Title: EPB41L4B Band 4.1-like protein 4B in Homo sapiens

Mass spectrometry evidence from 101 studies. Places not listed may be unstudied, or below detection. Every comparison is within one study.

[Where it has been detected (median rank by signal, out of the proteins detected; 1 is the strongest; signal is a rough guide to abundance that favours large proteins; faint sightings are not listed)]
ovary | rank 770 of 2300 (1 study)
colorectal cancer organoids | rank 1500 of 6400 (1 study)
entorhinal cortex | rank 1400 of 4800 (1 study)
iPSC-derived endothelial cells | rank 2100 of 6700 (1 study)
prefrontal cortex | rank 2600 of 8500 (1 study)
colon goblet cells | rank 2400 of 6800 (1 study)
exocrine pancreas | rank 2200 of 5800 (2 studies, 1500 to 3000)
cerebellum | rank 2000 of 3900 (1 study)
bronchial epithelial cells | rank 2300 of 4600 (2 studies, 980 to 3600)
pancreatic islets | rank 2600 of 5800 (2 studies, 2300 to 2900)
adrenal gland | rank 2000 of 3600 (1 study)
nasal epithelium ALI culture | rank 2400 of 4300 (1 study)
skin organoid epidermis | rank 3100 of 7100 (1 study)
jejunal enteroids | rank 3000 of 6700 (1 study)
MCF10A cells | rank 3100 of 6800 (2 studies, 1900 to 4200)
nasal epithelium ALI culture (Homo sapiens with Severe acute respiratory syndrome coronavirus 2) | rank 2500 of 4300 (1 study)
LS180 cells | rank 4100 of 11000 (1 study)
GP2d cells | rank 3100 of 6200 (1 study)
transplanted colon organoids | rank 3300 of 6700 (1 study)
temporal lobe | rank 2500 of 3800 (1 study)
VCaP cells | rank 3300 of 6300 (2 studies, 2900 to 3700)
LS1034 cells | rank 3900 of 7900 (1 study)
cultured breast cell line | rank 3700 of 6900 (1 study)
LS174T cells | rank 3500 of 6000 (1 study)
Hs 578T cells | rank 3400 of 5500 (1 study)
22Rv1 cells | rank 3900 of 7300 (1 study)
exocrine pancreas parenchyma | rank 3500 of 5900 (1 study)
KM12 cells | rank 3800 of 6700 (1 study)
intestinal organoid monolayers (Homo sapiens with microbial community) | rank 3800 of 6300 (1 study)
urothelial cells | rank 4200 of 7500 (1 study)
KM12C cells | rank 4000 of 6800 (1 study)
bronchial epithelial cells (Homo sapiens with Severe acute respiratory syndrome-related coronavirus) | rank 3600 of 5400 (1 study)
LM2 cells | rank 4200 of 7400 (1 study)
urothelial cells (Homo sapiens with BK polyomavirus) | rank 4200 of 7500 (1 study)
pancreas | rank 3900 of 6200 (3 studies, 3000 to 4200)
HCT116 cells | rank 4600 of 8700 (2 studies, 4500 to 4700)
BT-20 cells | rank 4400 of 8100 (1 study)
bronchial epithelial cells (Homo sapiens with Severe acute respiratory syndrome coronavirus 2) | rank 3600 of 5400 (1 study)
colon organoids | rank 4300 of 7500 (1 study)
prostate cancer organoids | rank 4300 of 7100 (1 study)
PEO1 cells | rank 4000 of 6300 (1 study)
jejunal enterocytes | rank 4000 of 6200 (1 study)
iPSC-derived retinal pigment epithelium | rank 4600 of 7600 (1 study)
colorectal tumor | rank 4800 of 8000 (2 studies, 3400 to 6200)
organotypic epidermis | rank 4400 of 6700 (1 study)
A549 cells | rank 5000 of 8600 (2 studies, 3800 to 6200)
LNCaP cells | rank 4400 of 6700 (3 studies, 4100 to 4500)
induced pluripotent stem cells | rank 5000 of 8800 (4 studies, 3700 to 5900)
HMy2.C1R cells | rank 4800 of 7700 (1 study)
NCI-H929 cells | rank 5100 of 8500 (1 study)
MCF7 and T47D cells | rank 4800 of 7400 (1 study)
Huh7 cells | rank 5700 of 10000 (2 studies, 4800 to 6600)
embryoid bodies | rank 5500 of 9500 (1 study)
KM12SM cells | rank 4600 of 6700 (1 study)
1321N1 cells | rank 6100 of 11000 (1 study)
MCF7 cells | rank 5200 of 7800 (5 studies, 1500 to 5700)
renal proximal tubular epithelial cells | rank 5100 of 7500 (1 study)
RC-K8 cells | rank 5200 of 7800 (1 study)
OVCAR-3 cells | rank 5100 of 7300 (1 study)
NCI-H660 cells | rank 5800 of 9500 (1 study)
prostate cancer cells | rank 6000 of 9600 (1 study)
HepG2 cells | rank 5600 of 8200 (1 study)
Flp-In T-REx 293 cells | rank 5600 of 8300 (1 study)
MDA-MB-468 cells | rank 6500 of 11000 (1 study)
SW1463 cells | rank 5900 of 8600 (1 study)

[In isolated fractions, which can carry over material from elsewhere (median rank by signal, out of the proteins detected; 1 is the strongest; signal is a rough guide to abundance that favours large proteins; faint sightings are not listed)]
MCF10A cells, extracellular vesicles | rank 490 of 2100 (1 study)
angular gyrus, sarkosyl-insoluble fraction | rank 1200 of 7500 (1 study)

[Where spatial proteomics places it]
plasma membrane | iNeurons

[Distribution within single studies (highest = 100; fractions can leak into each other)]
stomach cancer cell lines 100, biliary tract cancer cell lines 93, large intestine cancer cell lines 89, thyroid cancer cells 71, down to haematopoietic and lymphoid cancer cell lines 35
SK-BR-3 cells 100, MCF7 cells 77, HCC1954 cells 68, HCC70 cells 65, down to BT-549 cells 40
HCC1143 cells 100, HCC1419 cells 97, MCF7 cells 85, SUM149PT cells 62, down to HCC38 cells 43
SUM185PE cells 100, HCC1599 cells 72, HCC2157 cells 69, HCC1937 cells 60, down to MDA-MB-453 cells 43
A3 cells 100, MHH-CALL-2 cells 77, COG-LL-332h cells 69, CCRF-HSB-2 cells 61, down to DND-41 cells 7
HUVEC 100, iPSC-derived endothelial cells 99, induced pluripotent stem cells 30
fractions of DiFi cells: extracellular vesicles 100, heavy extracellular vesicles 8

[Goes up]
differentiated cells vs stem cells [differentiated epithelial cells of human colon organoids grown in vitro vs stem cells of human colon organoids grown in vitro]: 2-fold (n=3)
iPSC 201B7 vs parental dermal fibroblasts [human induced pluripotent stem cells 201B7 vs human dermal fibroblasts HDF1388 in culture]: quantified only in iPSC (n=3)
iPSC-derived endothelial cells (day 21) vs undifferentiated iPSCs [human iPSC-derived endothelial cells vs human induced pluripotent stem cells]: 3-fold (n=3)
day 17 of differentiation vs day 0 [human induced pluripotent stem cells differentiated into keratinocytes in culture]: 1.5-fold (n=5)
day 17 of differentiation vs day 0 iPSCs [human Ff-I01 iPSCs differentiated into hepatocyte-like cells in 2D culture]: 2.5-fold (n=2)
day 21 of differentiation vs day 0 iPSCs [human Ff-I01 iPSCs differentiated into hepatocyte-like cells in 2D culture]: 2-fold (n=3)
LNCaP prostate cancer cells vs benign RWPE-1 cells, both in MEM [human LNCaP prostate cancer cells vs human RWPE-1 benign prostate epithelial cells]: 2.5-fold (n=3)
STARD7 shRNA knockdown vs control shRNA [human MCF7 breast cancer cells]: 1.8-fold (n=3)
tamoxifen-resistant (TAMR) cells with 4-hydroxytamoxifen vs parental cells in normal medium [human MCF7 breast cancer cells]: 1.7-fold (n=3)
RMC-7977 (168 h) vs DMSO [human PANC-1 pancreatic cancer cells]: 1.5-fold (n=3)
day 8 vs day 0 of neuronal induction, 3D culture [human ReNcell neural stem cells differentiated into neurons]: 1.5-fold (n=2)
day 18 vs day 0 of neuronal induction, 3D culture [human ReNcell neural stem cells differentiated into neurons]: 1.3-fold (n=2)
SW620 vs SW480 cells [human SW620 colorectal adenocarcinoma cells vs human SW480 colorectal adenocarcinoma cells]: 1.6-fold (n=3)

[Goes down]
IFN-beta deltaS13 10x vs mock [human A549 lung epithelial cells carrying an ISG15-promoter Renilla reporter (AIR cells)]: 1.5-fold (n=3)
triple-negative breast tumor vs matched adjacent non-tumor tissue [surgically resected breast tissue from patients with triple-negative breast cancer]: 1.5-fold (n=9)
cortical organoids (IDMA medium) vs undifferentiated iPSCs [10-week cortical organoids differentiated from human induced pluripotent stem cells vs human induced pluripotent stem cells (UCLiOO017-A-1 line)]: quantified only in iPSC (n=3)
embryoid bodies vs iPSCs [embryoid bodies differentiated from human hi12 iPSCs vs human hi12 induced pluripotent stem cells]: 2.3-fold (n=3)
neoplastic parenchyma vs histologically healthy acinar parenchyma [microdissected parenchymal regions of pancreas from pancreatic ductal adenocarcinoma patients]: 3.5-fold (n=9)
invasive carcinoma vs FOXJ1-negative epithelium [laser-microdissected epithelial cells from human fallopian tube lesions and high-grade serous carcinoma]: 2.3-fold (n=6)
hypoxia (1% O2, 1 week) vs normoxia (21% O2) [human HEK293 wild-type cells]: 2.3-fold (n=3)
doxycycline-induced SPG7 E409Q vs uninduced (DMSO) [human HEK cells with inducible His-tagged SPG7]: 1.6-fold (n=5)
day 1 vs day 0 of neuronal differentiation [H9 human embryonic stem cells differentiating into induced neurons by NGN2 induction]: 1.9-fold (n=2)
day 2 vs day 0 of neuronal differentiation [H9 human embryonic stem cells differentiating into induced neurons by NGN2 induction]: 2.2-fold (n=2)
day 4 vs day 0 of neuronal differentiation [H9 human embryonic stem cells differentiating into induced neurons by NGN2 induction]: 2.3-fold (n=2)
day 6 vs day 0 of neuronal differentiation [H9 human embryonic stem cells differentiating into induced neurons by NGN2 induction]: 2.9-fold (n=2); this study has 3 more such comparisons
day 7 of neuronal induction vs undifferentiated iPSCs [human iPSC-derived cells carrying doxycycline-inducible NGN2, cultured feeder-free]: 1.9-fold (n=3)
day 14 of neuronal induction vs undifferentiated iPSCs [human iPSC-derived cells carrying doxycycline-inducible NGN2, cultured feeder-free]: 1.5-fold (n=3)
passage 0 vs day 17 of differentiation [human induced pluripotent stem cells differentiated into keratinocytes in culture]: 2.5-fold (n=5)
day 3 of neuronal differentiation vs undifferentiated iPSCs [human KOLF2.1J iPSCs differentiated into neurons in culture]: 1.9-fold (n=5)
day 10 of neuronal differentiation vs undifferentiated iPSCs [human KOLF2.1J iPSCs differentiated into neurons in culture]: 2-fold (n=5)
day 14 of neuronal differentiation vs undifferentiated iPSCs [human KOLF2.1J iPSCs differentiated into neurons in culture]: 2.1-fold (n=5)
day 21 of neuronal differentiation vs undifferentiated iPSCs [human KOLF2.1J iPSCs differentiated into neurons in culture]: 2.4-fold (n=5)
day 9 of differentiation vs day 0 iPSCs [human Ff-I01 iPSCs differentiated into hepatocyte-like cells in 2D culture]: 3-fold (n=3)
day 11 of differentiation vs day 0 iPSCs [human Ff-I01 iPSCs differentiated into hepatocyte-like cells in 2D culture]: 2.6-fold (n=3)
co-culture with neural progenitor cells vs spheroids alone [human MCF-7 breast cancer cells FACS-sorted from 3D spheroids]: 1.7-fold (n=4)
vvDD-IL2 vaccinia virus infection vs mock [human PANC-1 pancreatic carcinoma cells]: 1.7-fold (n=4)
day 3 vs day 0 of neuronal induction, 2D culture [human ReNcell neural stem cells differentiated into neurons]: 1.7-fold (n=2)
12 h after enzymatic dissociation vs undissociated monolayer [human induced pluripotent stem cell-derived retinal pigment epithelium monolayers]: 1.6-fold (n=3)
48 h after enzymatic dissociation vs undissociated monolayer [human induced pluripotent stem cell-derived retinal pigment epithelium monolayers]: 1.8-fold (n=3)
500 nM decitabine vs untreated [human SKOV3-IP1 ovarian cancer cells]: quantified only in control (n=3)
2% DMSO vs N2B27 medium without DMSO [human naive pluripotent stem cells differentiated in 2D culture toward trophectoderm]: 1.9-fold

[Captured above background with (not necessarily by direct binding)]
CAR-BirA BioID vs control construct [streptavidin pull-downs from human 16HBE bronchial epithelial cells]: quantified only in CAR-BirA (n=4)
CD9-TurboID vs cytosolic TurboID, 30 min biotin [streptavidin pull-downs of biotinylated proteins from CD9-knockout human A549 lung epithelial cells]: quantified only in CD9 uninfected 30 min (n=3)
CD9-TurboID vs cytosolic TurboID, 60 min biotin [streptavidin pull-downs of biotinylated proteins from CD9-knockout human A549 lung epithelial cells]: quantified only in CD9 uninfected 60 min (n=3)
CD9-TurboID vs cytosolic TurboID, 240 min biotin [streptavidin pull-downs of biotinylated proteins from CD9-knockout human A549 lung epithelial cells]: quantified only in CD9 uninfected 240 min (n=3)
Kir2.1 wild-type BioID vs transmembrane control BioID [BirA*-FLAG bait BioID streptavidin pull-downs from human Flp-In T-REx 293 cells]: quantified only in Kir2.1 WT (n=3)
LYN-miniTurbo pull-down vs GFP-miniTurbo, both DMSO [streptavidin pull-downs of miniTurbo proximity labelling in human Flp-In T-REx 293 cells]: 7-fold (n=3)
GFP-NRBP1 pull-down vs wild-type cells (no GFP), both treated with 0.5 M sorbitol for 30 min [anti-GFP pull-downs from human HEK293 cells]: 2.2-fold (n=5, technical repeats)
EGFP-MAST1 truncation mast27 pull-down vs EGFP alone [GFP-Trap pull-downs from human HEK293 cells overexpressing EGFP-tagged constructs]: 14-fold (n=3)
EGFP-MAST1 truncation mast116 pull-down vs EGFP alone [GFP-Trap pull-downs from human HEK293 cells overexpressing EGFP-tagged constructs]: 15-fold (n=3)
EGFP-MAST1 truncation mast168 pull-down vs EGFP alone [GFP-Trap pull-downs from human HEK293 cells overexpressing EGFP-tagged constructs]: 14-fold (n=3)
TurboID-TMEM192 vs cytosolic TurboID-NES, both after starvation and replenishment [streptavidin pull-downs of biotinylated proteins from human Flp-In T-REx 293 cells expressing TurboID fusions]: 35-fold (n=3)

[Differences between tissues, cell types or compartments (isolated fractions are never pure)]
late vs early endosomes, infected without amphotericin B [Homo sapiens A549 cells]: 1.7-fold lower (n=3)
exomeres vs extracellular vesicle pellet, 2D culture [conditioned medium of human DiFi colorectal cancer cells]: quantified only in EV pellet 2D (n=3)
supermeres vs extracellular vesicle pellet, 2D culture [conditioned medium of human DiFi colorectal cancer cells]: quantified only in EV pellet 2D (n=3)
heavy EVs vs small EVs [conditioned medium of human DiFi colorectal cancer cells grown in a 3D hollow-fiber bioreactor]: 5.5-fold lower (n=4)
non-vesicular fraction vs small EVs [conditioned medium of human DiFi colorectal cancer cells grown in a 3D hollow-fiber bioreactor]: quantified only in Small EVs (n=4)
FOXJ1-positive vs FOXJ1-negative epithelium [laser-microdissected epithelial cells from human fallopian tube lesions and high-grade serous carcinoma]: 1.6-fold higher (n=25)
HUVECs vs iPSCs [Homo sapiens]: 3.3-fold higher (n=3)
islets vs exocrine tissue, non-pregnant [Homo sapiens]: 2.4-fold lower (n=6)

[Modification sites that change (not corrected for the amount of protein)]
S401 phosphorylation (Q9H329): 30 min anti-IgM stimulation vs unstimulated, both with DMSO solvent [human BL-2 Burkitt lymphoma cells]: 2-fold higher (n=2)
S401 phosphorylation (Q9H329): 10% serum (10 min) vs untreated [human HaCaT cells]: 13-fold lower (n=4)
S401 phosphorylation (Q9H329): DYRK1B-SFB overexpression (doxycycline, 36 h) vs DYRK1B control line [human RPE1 epithelial cells]: 1.3-fold lower (n=2)
T369 phosphorylation (Q9H329): MRTX1257 (24 h) vs DMSO [human NCI-H358 lung cancer cells]: 1.4-fold higher (n=4)